Title: EU3 (CobW/HypB/UreG nucleotide-binding domain-containing protein) in Glycine max [C6T9B1]

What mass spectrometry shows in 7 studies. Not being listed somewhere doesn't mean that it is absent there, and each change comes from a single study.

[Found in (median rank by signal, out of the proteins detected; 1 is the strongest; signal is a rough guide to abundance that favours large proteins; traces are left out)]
• alternative protein food — no. 110 of 4300 (1 study)
• tofu — no. 110 of 1300 (1 study)
• seed — no. 210 of 3500 (1 study)
• miso (microbial community with Glycine max) — no. 180 of 1200 (1 study)
• radicle — no. 510 of 3100 (1 study)
• tempeh (microbial community with Glycine max) — no. 420 of 1100 (1 study)
• root — no. 1100 of 5500 (1 study)
• leaf — no. 1200 of 4500 (2 studies, 1100 to 1300)

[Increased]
• roots including hypocotyl of 4-day-old soybean seedlings, cultivar Enrei | flooding (2 days) vs non-flooded, in wild type | 2-fold (n=3)
• roots including hypocotyl of 4-day-old soybean seedlings, flooding-tolerant mutant line | flooding (2 days) vs non-flooded, in mutant line | 1.9-fold (n=3)